## Junctional adhesion molecule C (Jam3), Rattus norvegicus

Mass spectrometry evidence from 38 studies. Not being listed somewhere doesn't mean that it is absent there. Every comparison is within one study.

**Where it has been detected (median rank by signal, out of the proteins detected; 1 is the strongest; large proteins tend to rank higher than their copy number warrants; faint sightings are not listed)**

• urine  rank 380 of 1900 (1 study)
• trigeminal ganglion  rank 650 of 4800 (1 study)
• spinal cord  rank 1200 of 5500 (4 studies, 760 to 2400)
• bone marrow mesenchymal stromal cells  rank 1600 of 7300 (1 study)
• glomerulus  rank 1500 of 6200 (1 study)
• brain  rank 1300 of 3400 (6 studies, 650 to 2400)
• nucleus accumbens  rank 1800 of 5900 (2 studies, 1400 to 2200)
• cerebral cortex  rank 1600 of 3900 (1 study)
• hippocampus  rank 1900 of 5000 (6 studies, 1400 to 2100)
• heart primordium  rank 2300 of 7200 (1 study)
• lateral septum  rank 1900 of 3800 (1 study)
• testis  rank 1600 of 2900 (3 studies, 1500 to 2700)
• frontal cortex  rank 2400 of 5800 (2 studies, 2100 to 2700)
• neocortex  rank 1800 of 3300 (1 study)
• primitive heart tube  rank 3100 of 7100 (1 study)
• heart  rank 2500 of 4600 (5 studies, 360 to 3100)
• oligodendrocyte precursor cells  rank 2200 of 3400 (1 study)
• kidney  rank 3300 of 7600 (2 studies, 3100 to 3500)
• R28 cells  rank 2600 of 4200 (1 study)
• kidney tubules  rank 3100 of 5900 (1 study)
• medial prefrontal cortex  rank 2800 of 4500 (1 study)
• neurointermediate lobe of pituitary  rank 4000 of 6800 (1 study)
• cardiomyocytes  rank 3800 of 5500 (1 study)

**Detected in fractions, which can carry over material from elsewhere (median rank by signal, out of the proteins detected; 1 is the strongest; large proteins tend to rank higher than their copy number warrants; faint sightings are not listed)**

• L6 myoblasts, membranes  rank 460 of 6200 (1 study)

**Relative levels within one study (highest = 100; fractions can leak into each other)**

• brain 100, testis 33, heart 21, spleen 13, down to kidney 6

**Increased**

• angiotumoroids of primary rat breast tumor cells co-cultured with adipose-derived microvascular fragments in low-attachment culture vs spheroids of primary rat breast tumor cells grown in low-attachment culture; angiotumoroid (tumor cells plus microvascular fragments) vs tumor cell spheroid: 2.5-fold (n=4)

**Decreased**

• membrane-enriched fraction of rat L6 myoblast cell line differentiated into myotubes; 3 days of differentiation vs undifferentiated myoblasts: 1.5-fold (n=3)
• membrane-enriched fraction of rat L6 myoblast cell line differentiated into myotubes; 7-day myotubes vs undifferentiated myoblasts: 2.3-fold (n=3)

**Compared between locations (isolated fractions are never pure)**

• Rattus norvegicus; tubules vs glomeruli, after ex vivo perifusion: 5-fold lower (n=3)
• Rattus norvegicus; testis vs kidney: 3.1-fold higher (n=4)

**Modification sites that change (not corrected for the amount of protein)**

• S297 phosphorylation (Q68FQ2): differentiated rat L6 myotubes; hyperosmotic stress vs untreated: 1.9-fold higher (n=3)